## CTHT_0028880 (Alb1-domain-containing protein) in Chaetomium thermophilum

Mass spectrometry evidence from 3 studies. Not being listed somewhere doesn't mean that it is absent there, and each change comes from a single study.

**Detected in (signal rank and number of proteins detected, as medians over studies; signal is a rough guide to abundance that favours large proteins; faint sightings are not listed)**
- cultured cells; rank 3200 of 5000 (1 study)

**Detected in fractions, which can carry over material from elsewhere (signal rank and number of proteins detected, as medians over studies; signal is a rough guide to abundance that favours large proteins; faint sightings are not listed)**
- cultured cells, high-molecular-weight SEC fractions; rank 740 of 3000 (1 study)

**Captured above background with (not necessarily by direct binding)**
- SND3-TwinStrep/CCDC47-FLAG pull-down vs wild-type control pull-down, both in the ribosome-pellet fraction — ribosome-pellet fraction of anti-FLAG pull-downs from Chaetomium thermophilum membranes — quantified only in SND3/CCDC47 pellet (n=4)